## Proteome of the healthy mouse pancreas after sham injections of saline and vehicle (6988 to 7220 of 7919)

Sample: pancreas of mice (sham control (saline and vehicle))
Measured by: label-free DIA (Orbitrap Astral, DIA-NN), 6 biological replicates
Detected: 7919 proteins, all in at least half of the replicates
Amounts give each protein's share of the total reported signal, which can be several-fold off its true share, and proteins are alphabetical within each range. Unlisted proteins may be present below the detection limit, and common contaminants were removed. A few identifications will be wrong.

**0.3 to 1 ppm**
Abca7 (ATP-binding cassette sub-family A member 7); Abca8b (ABC-type organic anion transporter ABCA8B); Abcd4 (Lysosomal cobalamin transporter ABCD4); Abi2 (Abl interactor 2); Adcy6 (Adenylate cyclase type 6); Apba3 (Amyloid-beta A4 precursor protein-binding family A member 3); Aph1a (Gamma-secretase subunit APH-1A); Apoc3 (Apolipoprotein C-III); Arhgap31 (Rho GTPase-activating protein 31); Arhgef40 (Rho guanine nucleotide exchange factor 40); Arid4a (AT-rich interactive domain-containing protein 4A); Arl15 (ADP-ribosylation factor-like protein 15); Asnsd1 (Asparagine synthetase domain-containing protein 1); Atp9b (Probable phospholipid-transporting ATPase IIB); Axl (Tyrosine-protein kinase receptor UFO); B1ARW8 (Uncharacterized protein C1orf122 homolog); Bltp1 (Bridge-like lipid transfer protein family member 1); Bnip3l (BCL2/adenovirus E1B 19 kDa protein-interacting protein 3-like); Btbd9 (BTB/POZ domain-containing protein 9); Cables1 (CDK5 and ABL1 enzyme substrate 1); Ccdc59 (Thyroid transcription factor 1-associated protein 26); Ccnt2 (Cyclin-T2); Cgrrf1 (Cell growth regulator with RING finger domain protein 1).
Clec14a (C-type lectin domain family 14 member A); Cpeb4 (Cytoplasmic polyadenylation element-binding protein 4); Cpm (Carboxypeptidase M); Csl (Citrate synthase); Cuedc2 (CUE domain-containing protein 2); Cyb561 (Transmembrane ascorbate-dependent reductase CYB561); Ddb2 (DNA damage-binding protein 2); Dmac2 (Distal membrane-arm assembly complex protein 2); Dus4l (tRNA-dihydrouridine(20a/20b) synthase [NAD(P)+]-like); Dusp19 (Dual specificity protein phosphatase 19); Dvl2 (Segment polarity protein dishevelled homolog DVL-2); Dync2li1 (Cytoplasmic dynein 2 light intermediate chain 1); E2f4 (Transcription factor E2F4); Eif4enif1 (Eukaryotic translation initiation factor 4E transporter); Ell2 (RNA polymerase II elongation factor ELL2); Fam117b (Protein FAM117B); Fnbp4 (Formin-binding protein 4); Foxj3 (Forkhead box protein J3); Gimap8 (GTPase IMAP family member 8); Gla (Alpha-galactosidase A); Gpr39 (G-protein coupled receptor 39); Gprc5c (G-protein coupled receptor family C group 5 member C); Gstm6 (Glutathione S-transferase Mu 6).
Hirip3 (HIRA-interacting protein 3); Ift25 (Intraflagellar transport protein 25 homolog); Igf2bp2 (Insulin-like growth factor 2 mRNA-binding protein 2); Ighv10-1 (Immunoglobulin heavy variable 10-1); Igkv8-28 (Immunoglobulin kappa variable 8-28); Ints15 (Integrator complex subunit 15); Katnb1 (Katanin p80 WD40 repeat-containing subunit B1); Kctd21 (BTB/POZ domain-containing protein KCTD21); Klb (Beta-klotho); Lfng (Beta-1,3-N-acetylglucosaminyltransferase lunatic fringe); Lhpp (Phospholysine phosphohistidine inorganic pyrophosphate phosphatase); Lnx2 (Ligand of Numb protein X 2); Loxl2 (Lysyl oxidase homolog 2); Mad2l1bp (MAD2L1-binding protein); Mafk (Transcription factor MafK); Map3k6 (Mitogen-activated protein kinase kinase kinase 6); Mapk12 (Mitogen-activated protein kinase 12); Mapk8ip3 (C-Jun-amino-terminal kinase-interacting protein 3); Mbnl3 (Muscleblind-like protein 3); Mcm3ap (Germinal-center associated nuclear protein); Med27 (Mediator of RNA polymerase II transcription subunit 27); Men1 (Menin); Mlh1 (DNA mismatch repair protein Mlh1).
Msln (Mesothelin); Mtcl1 (Microtubule cross-linking factor 1); Myorg (Myogenesis-regulating glycosidase); Naa80 (N-alpha-acetyltransferase 80); Naaladl2 (N-acetylated alpha-linked acidic dipeptidase-like 2); Nbdy (Negative regulator of P-body association); Ncoa1 (Nuclear receptor coactivator 1); Ndor1 (NADPH-dependent diflavin oxidoreductase 1); Nos3 (Nitric oxide synthase 3); Nradd (Death domain-containing membrane protein NRADD); Nsun6 (tRNA (cytosine(72)-C(5))-methyltransferase NSUN6); Nudt7 (Peroxisomal coenzyme A diphosphatase NUDT7); Pak1 (Serine/threonine-protein kinase PAK 1); Parp10 (Protein mono-ADP-ribosyltransferase PARP10); Pgam2 (Phosphoglycerate mutase 2); Phyhd1 (Phytanoyl-CoA dioxygenase domain-containing protein 1); Pi16 (Peptidase inhibitor 16); Piga (Phosphatidylinositol N-acetylglucosaminyltransferase subunit A); Pigx (GPI alpha-1,4-mannosyltransferase I, stabilizing subunit); Pirb (Paired immunoglobulin-like receptor B); Pitpnm2 (Membrane-associated phosphatidylinositol transfer protein 2); Polg2 (DNA polymerase subunit gamma-2); Ppp1r14b (Protein phosphatase 1 regulatory subunit 14B).
Ptp4a3 (Protein tyrosine phosphatase type IVA 3); Pyroxd1 (Pyridine nucleotide-disulfide oxidoreductase domain-containing protein 1); Q99KU6 (Bombesin receptor-activated protein C6orf89 homolog); Q9CRW3 (UPF0538 protein C2orf76 homolog); Rapgef2 (Rap guanine nucleotide exchange factor 2); Rbfa (Putative ribosome-binding factor A, mitochondrial); Rbm15b (Putative RNA-binding protein 15B); Rcbtb2 (RCC1 and BTB domain-containing protein 2); Rcc1l (RCC1-like G exchanging factor-like protein); Retnlg (Resistin-like gamma); Rfesd (Rieske domain-containing protein); Rnf11 (RING finger protein 11); Rsbn1 (Lysine-specific demethylase 9); Rufy2 (RUN and FYVE domain-containing protein 2); Rxra (Retinoic acid receptor RXR-alpha); Sbspon (Somatomedin-B and thrombospondin type-1 domain-containing protein); Selenon (Selenoprotein N); Sell (L-selectin); Sgcb (Beta-sarcoglycan); Sin3b (Paired amphipathic helix protein Sin3b); Sirt1 (NAD-dependent protein deacetylase sirtuin-1); Skap2 (Src kinase-associated phosphoprotein 2); Slc15a4 (Solute carrier family 15 member 4).
Snrk (SNF-related serine/threonine-protein kinase); Snx16 (Sorting nexin-16); Spats2 (Spermatogenesis-associated serine-rich protein 2); Srcap (Snf2-related CREBBP activator protein); Srr (Serine racemase); Syn1 (Synapsin-1); Tbc1d25 (TBC1 domain family member 25); Tepsin (AP-4 complex accessory subunit Tepsin); Tmem179b (Transmembrane protein 179B); Tmem184a (Transmembrane protein 184A); Tstd1 (Thiosulfate sulfurtransferase (rhodanese)-like domain containing 1); Tyms (Thymidylate synthase); Urgcp (Up-regulator of cell proliferation); Usp30 (Ubiquitin carboxyl-terminal hydrolase 30); Usp43 (Ubiquitin carboxyl-terminal hydrolase 43); Wbp4 (WW domain-binding protein 4); Wdsub1 (WD repeat, SAM and U-box domain-containing protein 1); Wdtc1 (WD and tetratricopeptide repeats protein 1); Zmym2 (Zinc finger MYM-type protein 2); Znf655 (Zinc finger protein 655); Znf800 (Zinc finger protein 800).

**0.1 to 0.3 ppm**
Abcc10 (ATP-binding cassette sub-family C member 10); Adgrf5 (Adhesion G protein-coupled receptor F5); Adgrg1 (Adhesion G-protein coupled receptor G1); Alg10b (Dol-P-Glc:Glc(2)Man(9)GlcNAc(2)-PP-Dol alpha-1,2-glucosyltransferase); Angptl1 (Angiopoietin-related protein 1); Ank2 (Ankyrin-2); Ankrd10 (Ankyrin repeat domain-containing protein 10); Arhgap28 (Rho GTPase-activating protein 28); Arhgef17 (Rho guanine nucleotide exchange factor 17); Brat1 (Integrator complex assembly factor BRAT1); Btd (Biotinidase); Cactin (Splicing factor Cactin); Camsap1 (Calmodulin-regulated spectrin-associated protein 1); Card6 (Caspase recruitment domain family, member 6); Ccnh (Cyclin-H); Ccnyl1 (Cyclin-Y-like protein 1); Cdk8 (Cyclin-dependent kinase 8); Chic2 (Cysteine-rich hydrophobic domain-containing protein 2); Crls1 (Cardiolipin synthase (CMP-forming)); D630039A03Rik (RIKEN cDNA D630039A03 gene); Dbh (Dopamine beta-hydroxylase); Dnmt3a (DNA (cytosine-5)-methyltransferase 3A); Dpysl4 (Dihydropyrimidinase-related protein 4); Dync2i2 (Cytoplasmic dynein 2 intermediate chain 2); Epb41l3 (Band 4.1-like protein 3); Ercc3 (General transcription and DNA repair factor IIH helicase/translocase subunit XPB); Ext1 (Exostosin-1); Fam135a (Protein FAM135A).
Fam89b (Leucine repeat adapter protein 25); Fbxo38 (F-box only protein 38); Flcn (Folliculin); Gas6 (Growth arrest-specific protein 6); Gata6 (Transcription factor GATA-6); Gba2 (Non-lysosomal glucosylceramidase); Gpatch2 (G patch domain-containing protein 2); Gramd1b (Protein Aster-B); H2ac20/Hist2h2aa1 (Histone H2A type 2-C); Hdac3 (Histone deacetylase 3); Hebp1 (Heme-binding protein 1); Hemk2 (Methyltransferase HEMK2); Hmbox1 (Homeobox-containing protein 1); Ift74 (Intraflagellar transport protein 74 homolog); Kazn (Kazrin); Lbh (Protein LBH); Lin37 (Protein lin-37 homolog); Map4k2 (Mitogen-activated protein kinase kinase kinase kinase 2); Med16 (Mediator of RNA polymerase II transcription subunit 16); Mettl14 (N(6)-adenosine-methyltransferase non-catalytic subunit METTL14); Mmachc (Cyanocobalamin reductase / alkylcobalamin dealkylase); Mrpl52 (Large ribosomal subunit protein mL52); Msl1 (Male-specific lethal 1 homolog); Mup4 (Major urinary protein 4); Myl1 (Myosin light chain 1/3, skeletal muscle isoform); Nfkbia (NF-kappa-B inhibitor alpha); Nsmaf (Protein FAN); Nt5m (5'(3')-deoxyribonucleotidase, mitochondrial).
Pex19 (Peroxisomal biogenesis factor 19); Pinx1 (PIN2/TERF1-interacting telomerase inhibitor 1); Plk2 (Serine/threonine-protein kinase PLK2); Prr14 (Proline-rich protein 14); Ptges (Prostaglandin E synthase); Raet1e (Retinoic acid early-inducible protein 1-epsilon); Rassf7 (Ras association domain-containing protein 7); Rbl2 (Retinoblastoma-like protein 2); Rftn2 (Raftlin-2); Ring1 (E3 ubiquitin-protein ligase RING1); Rreb1 (Ras-responsive element-binding protein 1); Rrp36 (Ribosomal RNA processing protein 36 homolog); Rsf1 (Remodeling and spacing factor 1); Sgk3 (Serine/threonine-protein kinase Sgk3); Sh3rf1 (E3 ubiquitin-protein ligase SH3RF1); Sirt4 (NAD-dependent protein lipoamidase sirtuin-4, mitochondrial); Slc16a6 (Monocarboxylate transporter 7); Slc67a1 (Solute carrier family 22 member 18); Slc6a2 (Sodium-dependent noradrenaline transporter); Smg5 (Nonsense-mediated mRNA decay factor SMG5); Ss18 (Protein SSXT); Syngr3 (Synaptogyrin-3); Syt15 (Synaptotagmin-15); Taf12 (Transcription initiation factor TFIID subunit 12); Taf7 (Transcription initiation factor TFIID subunit 7); Tmem231 (Transmembrane protein 231); Tor4a (Torsin-4A); Trio (Triple functional domain protein).
Ttc17 (Tetratricopeptide repeat protein 17); Ttf2 (Transcription termination factor 2); Tubgcp4 (Gamma-tubulin complex component 4); Tusc3 (Dolichyl-diphosphooligosaccharide--protein glycosyltransferase subunit TUSC3); Ubtd2 (Ubiquitin domain-containing protein 2); Urm1 (Ubiquitin-related modifier 1); Vezt (Vezatin); Vhl (von Hippel-Lindau disease tumor suppressor); Wdr53 (WD repeat-containing protein 53); Zbtb7a (Zinc finger and BTB domain-containing protein 7A); Zcchc17 (Zinc finger CCHC domain-containing protein 17); Zfp91 (E3 ubiquitin-protein ligase ZFP91); Znf687 (Zinc finger protein 687).